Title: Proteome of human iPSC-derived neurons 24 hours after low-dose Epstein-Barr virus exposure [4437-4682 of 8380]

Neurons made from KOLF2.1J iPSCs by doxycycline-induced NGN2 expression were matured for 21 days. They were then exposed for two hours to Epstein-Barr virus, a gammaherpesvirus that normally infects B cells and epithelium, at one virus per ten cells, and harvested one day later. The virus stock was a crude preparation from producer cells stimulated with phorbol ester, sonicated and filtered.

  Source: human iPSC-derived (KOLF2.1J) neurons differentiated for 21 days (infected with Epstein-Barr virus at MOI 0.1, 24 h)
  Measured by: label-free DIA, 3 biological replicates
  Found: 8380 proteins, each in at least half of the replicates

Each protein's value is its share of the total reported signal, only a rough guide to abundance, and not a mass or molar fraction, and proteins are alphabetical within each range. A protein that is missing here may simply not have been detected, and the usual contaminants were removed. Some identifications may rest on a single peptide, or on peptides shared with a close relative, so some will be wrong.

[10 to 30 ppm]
AAR2 (Protein AAR2 homolog) [Q9Y312]; ABCC1 (Multidrug resistance-associated protein 1) [P33527]; ABHD14B (Putative protein-lysine deacylase ABHD14B) [Q96IU4]; ABHD5 (1-acylglycerol-3-phosphate O-acyltransferase ABHD5) [Q8WTS1]; ACAP2 (Arf-GAP with coiled-coil, ANK repeat and PH domain-containing protein 2) [Q15057]; ACBD6 (Acyl-CoA-binding domain-containing protein 6) [Q9BR61]; AFG2A (ATPase family gene 2 protein homolog A) [Q8NB90]; AHDC1 (Transcription factor Gibbin) [Q5TGY3]; AK5 (Adenylate kinase isoenzyme 5) [Q9Y6K8]; AKAP10 (A-kinase anchor protein 10, mitochondrial) [O43572]; AKAP17A (A-kinase anchor protein 17A) [Q02040]; ANAPC2 (Anaphase-promoting complex subunit 2) [Q9UJX6]; APC (Adenomatous polyposis coli protein) [P25054]; ARFGAP3 (ADP-ribosylation factor GTPase-activating protein 3) [Q9NP61]; ARHGAP18 (Rho GTPase-activating protein 18) [Q8N392]; ARL5A/ARL5B (ADP-ribosylation factor-like protein 5A) [Q9Y689]; ASF1A (Histone chaperone ASF1A) [Q9Y294]; ATG13 (Autophagy-related protein 13) [O75143]; BCL2L1 (Bcl-2-like protein 1) [Q07817]; BMPR2 (Bone morphogenetic protein receptor type-2) [Q13873]; BRD1 (Bromodomain-containing protein 1) [O95696]; BRK1 (Protein BRICK1) [Q8WUW1]; BTBD8 (BTB/POZ domain-containing protein 8) [Q5XKL5]; C11orf98 (Uncharacterized protein C11orf98) [E9PRG8]; C12orf57 (Protein C10) [Q99622]; C1orf198 (Uncharacterized protein C1orf198) [Q9H425]; CAMK4 (Calcium/calmodulin-dependent protein kinase type IV) [Q16566].
CEND1 (Cell cycle exit and neuronal differentiation protein 1) [Q8N111]; CETN2 (Centrin-2) [P41208]; CHGA (Chromogranin-A) [P10645]; CHKA (Choline kinase alpha) [P35790]; CHL1 (Neural cell adhesion molecule L1-like protein) [O00533]; CHMP2B (Charged multivesicular body protein 2b) [Q9UQN3]; CHUK (Inhibitor of nuclear factor kappa-B kinase subunit alpha) [O15111]; CLTB (Clathrin light chain B) [P09497]; CNOT9 (CCR4-NOT transcription complex subunit 9) [Q92600]; COCH (Cochlin) [O43405]; COQ6 (Ubiquinone biosynthesis monooxygenase COQ6, mitochondrial) [Q9Y2Z9]; COQ8A (Atypical kinase COQ8A, mitochondrial) [Q8NI60]; CPNE4 (Copine-4) [Q96A23]; CPPED1 (Serine/threonine-protein phosphatase CPPED1) [Q9BRF8]; CSTF2/CSTF2T (Cleavage stimulation factor subunit 2) [P33240]; CTSZ (Cathepsin Z) [Q9UBR2]; CTTNBP2 (Cortactin-binding protein 2) [Q8WZ74]; CWC22 (Pre-mRNA-splicing factor CWC22 homolog) [Q9HCG8]; CWF19L1 (CWF19-like protein 1) [Q69YN2]; CYB5R4 (Cytochrome b5 reductase 4) [Q7L1T6]; DCP2 (m7GpppN-mRNA hydrolase) [Q8IU60]; DDX3Y (ATP-dependent RNA helicase DDX3Y) [O15523]; DDX41 (Probable ATP-dependent RNA helicase DDX41) [Q9UJV9]; DENND4B (DENN domain-containing protein 4B) [O75064]; DGKA (Diacylglycerol kinase alpha) [P23743]; DHRS13 (Dehydrogenase/reductase SDR family member 13) [Q6UX07]; DHX38 (Pre-mRNA-splicing factor ATP-dependent RNA helicase PRP16) [Q92620].
DIP2A (Disco-interacting protein 2 homolog A) [Q14689]; DPAGT1 (UDP-N-acetylglucosamine--dolichyl-phosphate N-acetylglucosaminephosphotransferase) [Q9H3H5]; DUS2 (tRNA-dihydrouridine(20) synthase [NAD(P)+]-like) [Q9NX74]; DYRK1B (Dual specificity tyrosine-phosphorylation-regulated kinase 1B) [Q9Y463]; ECI2 (Enoyl-CoA delta isomerase 2) [O75521]; EIF1AY (Eukaryotic translation initiation factor 1A, Y-chromosomal) [O14602]; EIF4E3 (Eukaryotic translation initiation factor 4E type 3) [Q8N5X7]; ELAPOR1 (Endosome/lysosome-associated apoptosis and autophagy regulator 1) [Q6UXG2]; ENDOG (Endonuclease G, mitochondrial) [Q14249]; EPHA5/EPHB4/EPHA8 (Ephrin type-A receptor 5) [P54756]; ERGIC2 (Endoplasmic reticulum-Golgi intermediate compartment protein 2) [Q96RQ1]; ESRRB (Steroid hormone receptor ERR2) [O95718]; FAM114A2 (Protein FAM114A2) [Q9NRY5]; FAM120A (Constitutive coactivator of PPAR-gamma-like protein 1) [Q9NZB2]; FAM210B (Protein FAM210B, mitochondrial) [Q96KR6]; FBXO3 (F-box only protein 3) [Q9UK99]; FCHSD1 (F-BAR and double SH3 domains protein 1) [Q86WN1]; FUNDC1 (FUN14 domain-containing protein 1) [Q8IVP5]; FZD2/FZD7 (Frizzled-2) [Q14332]; GCA (Grancalcin) [P28676]; GCAT (2-amino-3-ketobutyrate coenzyme A ligase, mitochondrial) [O75600]; GIT2 (ARF GTPase-activating protein GIT2) [Q14161]; GLTP (Glycolipid transfer protein) [Q9NZD2]; GNPDA2 (Glucosamine-6-phosphate deaminase 2) [Q8TDQ7]; GOLGB1 (Golgin subfamily B member 1) [Q14789]; GPKOW (G-patch domain and KOW motifs-containing protein) [Q92917]; GPN1 (GPN-loop GTPase 1) [Q9HCN4].
GPT2 (Alanine aminotransferase 2) [Q8TD30]; GRAMD4 (GRAM domain-containing protein 4) [Q6IC98]; GUCY1A2 (Guanylate cyclase soluble subunit alpha-2) [P33402]; HOOK3 (Protein Hook homolog 3) [Q86VS8]; HSD17B8 ((3R)-3-hydroxyacyl-CoA dehydrogenase) [Q92506]; HSDL2 (Hydroxysteroid dehydrogenase-like protein 2) [Q6YN16]; IL17RD (Interleukin-17 receptor D) [Q8NFM7]; INTS1 (Integrator complex subunit 1) [Q8N201]; INTS5 (Integrator complex subunit 5) [Q6P9B9]; IRAK1 (Interleukin-1 receptor-associated kinase 1) [P51617]; IRF2BP1 (Interferon regulatory factor 2-binding protein 1) [Q8IU81]; JAG2 (Protein jagged-2) [Q9Y219]; JAM2 (Junctional adhesion molecule B) [P57087]; KAT7 (Histone acetyltransferase KAT7) [O95251]; KCTD7 (BTB/POZ domain-containing protein KCTD7) [Q96MP8]; KGD4 (Alpha-ketoglutarate dehydrogenase component 4) [P82909]; KRTCAP2 (Dolichyl-diphosphooligosaccharide--protein glycosyltransferase subunit KCP2) [Q8N6L1]; LARP6 (La-related protein 6) [Q9BRS8]; LCOR (Ligand-dependent corepressor) [Q96JN0]; LEMD3 (Inner nuclear membrane protein Man1) [Q9Y2U8]; LHFPL6 (LHFPL tetraspan subfamily member 6 protein) [Q9Y693]; LRRC14 (Leucine-rich repeat-containing protein 14) [Q15048]; LRRC41 (Leucine-rich repeat-containing protein 41) [Q15345]; LRRC8C (Volume-regulated anion channel subunit LRRC8C) [Q8TDW0]; LZIC (Protein LZIC) [Q8WZA0]; MAD1L1 (Mitotic spindle assembly checkpoint protein MAD1) [Q9Y6D9]; MAEA (E3 ubiquitin-protein transferase MAEA) [Q7L5Y9].
MAN1B1 (Endoplasmic reticulum mannosyl-oligosaccharide 1,2-alpha-mannosidase) [Q9UKM7]; MAN2B2 (Epididymis-specific alpha-mannosidase) [Q9Y2E5]; MANBA (Beta-mannosidase) [O00462]; MANEAL (Glycoprotein endo-alpha-1,2-mannosidase-like protein) [Q5VSG8]; MAP4K3 (Mitogen-activated protein kinase kinase kinase kinase 3) [Q8IVH8]; MAPDA (N6-Methyl-AMP deaminase) [Q6DHV7]; MAPK8IP1 (C-Jun-amino-terminal kinase-interacting protein 1) [Q9UQF2]; MBD3 (Methyl-CpG-binding domain protein 3) [O95983]; MDC1 (Mediator of DNA damage checkpoint protein 1) [Q14676]; MED1 (Mediator of RNA polymerase II transcription subunit 1) [Q15648]; MEPCE (7SK snRNA methylphosphate capping enzyme) [Q7L2J0]; METTL16 (RNA N(6)-adenosine-methyltransferase METTL16) [Q86W50]; MORC3 (MORC family CW-type zinc finger protein 3) [Q14149]; MPG (DNA-3-methyladenine glycosylase) [P29372]; MPHOSPH10 (U3 small nucleolar ribonucleoprotein protein MPP10) [O00566]; MRPL12 (Large ribosomal subunit protein bL12m) [P52815]; MRPL33 (Large ribosomal subunit protein bL33m) [O75394]; MT-CYB (Cytochrome b) [P00156]; MTARC1 (Mitochondrial amidoxime-reducing component 1) [Q5VT66]; MTCL2 (Microtubule cross-linking factor 2) [O94964]; MTIF3 (Translation initiation factor IF-3, mitochondrial) [Q9H2K0]; MYO9A (Unconventional myosin-IXa) [B2RTY4]; N4BP1 (NEDD4-binding protein 1) [O75113]; NCAPD2 (Condensin complex subunit 1) [Q15021]; NDUFAF7 (Protein arginine methyltransferase NDUFAF7, mitochondrial) [Q7L592]; NEUROG2 (Neurogenin-2) [Q9H2A3]; NKAIN1 (Sodium/potassium-transporting ATPase subunit beta-1-interacting protein 1) [Q4KMZ8].
NKRF (NF-kappa-B-repressing factor) [O15226]; NLE1 (Notchless protein homolog 1) [Q9NVX2]; NOC4L (Nucleolar complex protein 4 homolog) [Q9BVI4]; NOL10 (Nucleolar protein 10) [Q9BSC4]; NOL4L (Nucleolar protein 4-like) [Q96MY1]; NPM3 (Nucleoplasmin-3) [O75607]; NSD3 (Histone-lysine N-methyltransferase NSD3) [Q9BZ95]; NUP62 (Nuclear pore glycoprotein p62) [P37198]; ORC3 (Origin recognition complex subunit 3) [Q9UBD5]; OSBPL10 (Oxysterol-binding protein-related protein 10) [Q9BXB5]; OTUD4 (OTU domain-containing protein 4) [Q01804]; OTULINL (Inactive ubiquitin thioesterase OTULINL) [Q9NUU6]; OXSM (3-oxoacyl-[acyl-carrier-protein] synthase, mitochondrial) [Q9NWU1]; P4HTM (Transmembrane prolyl 4-hydroxylase) [Q9NXG6]; PAM16 (Mitochondrial import inner membrane translocase subunit TIM16) [Q9Y3D7]; PARD6G (Partitioning defective 6 homolog gamma) [Q9BYG4]; PCDH7 (Protocadherin-7) [O60245]; PCIF1 (mRNA (2'-O-methyladenosine-N(6)-)-methyltransferase) [Q9H4Z3]; PDIA5 (Protein disulfide-isomerase A5) [Q14554]; PEF1 (Peflin) [Q9UBV8]; PGAP4 (GPI-N-acetylgalactosamine transferase PGAP4) [Q9BRR3]; PHACTR1 (Phosphatase and actin regulator 1) [Q9C0D0]; PHETA1 (Sesquipedalian-1) [Q8N4B1]; PIH1D1 (PIH1 domain-containing protein 1) [Q9NWS0]; POLG2 (DNA polymerase subunit gamma-2) [Q9UHN1]; POLR1B (DNA-directed RNA polymerase I subunit RPA2) [Q9H9Y6]; POLR1G (DNA-directed RNA polymerase I subunit RPA34) [O15446].
POLR2L (DNA-directed RNA polymerases I, II, and III subunit RPABC5) [P62875]; POLR3F (DNA-directed RNA polymerase III subunit RPC6) [Q9H1D9]; PTP4A3 (Protein tyrosine phosphatase type IVA 3) [O75365]; PTPMT1 (Phosphatidylglycerophosphatase and protein-tyrosine phosphatase 1) [Q8WUK0]; PTPRT (Receptor-type tyrosine-protein phosphatase T) [O14522]; PUM2 (Pumilio homolog 2) [Q8TB72]; QRSL1 (Glutamyl-tRNA(Gln) amidotransferase subunit A, mitochondrial) [Q9H0R6]; RAB39A (Ras-related protein Rab-39A) [Q14964]; RAB3IP (Rab-3A-interacting protein) [Q96QF0]; RASA2 (Ras GTPase-activating protein 2) [Q15283]; RGS17 (Regulator of G-protein signaling 17) [Q9UGC6]; RNF31 (E3 ubiquitin-protein ligase RNF31) [Q96EP0]; RNF40 (E3 ubiquitin-protein ligase BRE1B) [O75150]; RPUSD3 (Mitochondrial mRNA pseudouridine synthase RPUSD3) [Q6P087]; RRBP1 (Ribosome-binding protein 1) [Q9P2E9]; RSPRY1 (RING finger and SPRY domain-containing protein 1) [Q96DX4]; SAT2 (Thialysine N-epsilon-acetyltransferase) [Q96F10]; SCAF1 (Splicing factor, arginine/serine-rich 19) [Q9H7N4]; SCAF4 (SR-related and CTD-associated factor 4) [O95104]; SCG3 (Secretogranin-3) [Q8WXD2]; SCN9A (Sodium channel protein type 9 subunit alpha) [Q15858]; SDAD1 (Protein SDA1 homolog) [Q9NVU7]; SDSL (Serine dehydratase-like) [Q96GA7]; SEMA4G (Semaphorin-4G) [Q9NTN9]; SLC16A2 (Monocarboxylate transporter 8) [P36021]; SLC1A1 (Excitatory amino acid transporter 3) [P43005]; SLC22A23 (Solute carrier family 22 member 23) [A1A5C7].
SLC35E1 (Solute carrier family 35 member E1) [Q96K37]; SLC35E2B (Solute carrier family 35 member E2B) [P0CK96]; SLC35F1 (Solute carrier family 35 member F1) [Q5T1Q4]; SLC4A7 (Sodium bicarbonate cotransporter 3) [Q9Y6M7]; SLC5A3 (Sodium/myo-inositol cotransporter) [P53794]; SLC66A2 (Solute carrier family 66 member 2) [Q8N2U9]; SLC6A8 (Sodium- and chloride-dependent creatine transporter 1) [P48029]; SLC9A1 (Sodium/hydrogen exchanger 1) [P19634]; SLMAP (Sarcolemmal membrane-associated protein) [Q14BN4]; SMCR8 (Guanine nucleotide exchange protein SMCR8) [Q8TEV9]; SMUG1 (Single-strand selective monofunctional uracil DNA glycosylase) [Q53HV7]; SNX29 (Sorting nexin-29) [Q8TEQ0]; SPPL2B (Signal peptide peptidase-like 2B) [Q8TCT7]; SPRY4 (Protein sprouty homolog 4) [Q9C004]; SRCAP (Helicase SRCAP) [Q6ZRS2]; SRSF8 (Serine/arginine-rich splicing factor 8) [Q9BRL6]; STX18 (Syntaxin-18) [Q9P2W9]; SUPT4H1 (Transcription elongation factor SPT4) [P63272]; SYNJ2BP (Synaptojanin-2-binding protein) [P57105]; TAGLN2 (Transgelin-2) [P37802]; TBC1D5 (TBC1 domain family member 5) [Q92609]; TECTA (Alpha-tectorin) [O75443]; TFIP11 (Tuftelin-interacting protein 11) [Q9UBB9]; THEM4 (Acyl-coenzyme A thioesterase THEM4) [Q5T1C6]; THOC5 (THO complex subunit 5) [Q13769]; TIMM29 (Mitochondrial import inner membrane translocase subunit Tim29) [Q9BSF4]; TMEM120A (Transmembrane protein 120A) [Q9BXJ8].
TMEM177 (Transmembrane protein 177) [Q53S58]; TMEM263 (Transmembrane protein 263) [Q8WUH6]; TMEM68 (DGAT1/2-independent enzyme synthesizing storage lipids) [Q96MH6]; TRAPPC13 (Trafficking protein particle complex subunit 13) [A5PLN9]; TRIOBP (TRIO and F-actin-binding protein) [Q9H2D6]; TRIP4 (Activating signal cointegrator 1) [Q15650]; TRMT1L (tRNA (guanine(27)-N(2))-dimethyltransferase) [Q7Z2T5]; TRMT6 (tRNA (adenine(58)-N(1))-methyltransferase non-catalytic subunit TRM6) [Q9UJA5]; TSEN15 (tRNA-splicing endonuclease subunit Sen15) [Q8WW01]; TSPAN9 (Tetraspanin-9) [O75954]; TSPYL4 (Testis-specific Y-encoded-like protein 4) [Q9UJ04]; TXLNG (Gamma-taxilin) [Q9NUQ3]; UBE2J1 (Ubiquitin-conjugating enzyme E2 J1) [Q9Y385]; UBE3C (Ubiquitin-protein ligase E3C) [Q15386]; UBQLN2 (Ubiquilin-2) [Q9UHD9]; UBTD2 (Ubiquitin domain-containing protein 2) [Q8WUN7]; USP19 (Ubiquitin carboxyl-terminal hydrolase 19) [O94966]; UTP18 (U3 small nucleolar RNA-associated protein 18 homolog) [Q9Y5J1]; VMA12 (Vacuolar ATPase assembly protein VMA12) [Q8N511]; WDR12 (Ribosome biogenesis protein WDR12) [Q9GZL7]; WDR46 (WD repeat-containing protein 46) [O15213]; XPC (DNA repair protein complementing XP-C cells) [Q01831]; XPO6 (Exportin-6) [Q96QU8]; YTHDF2 (YTH domain-containing family protein 2) [Q9Y5A9]; ZC3HAV1L (Zinc finger CCCH-type antiviral protein 1-like) [Q96H79]; ZDHHC3 (Palmitoyltransferase ZDHHC3) [Q9NYG2]; ZMAT2 (Zinc finger matrin-type protein 2) [Q96NC0].
ZMYM4 (Zinc finger MYM-type protein 4) [Q5VZL5]; ZNF445 (Zinc finger protein 445) [P59923]; ZNF512B (Zinc finger protein 512B) [Q96KM6].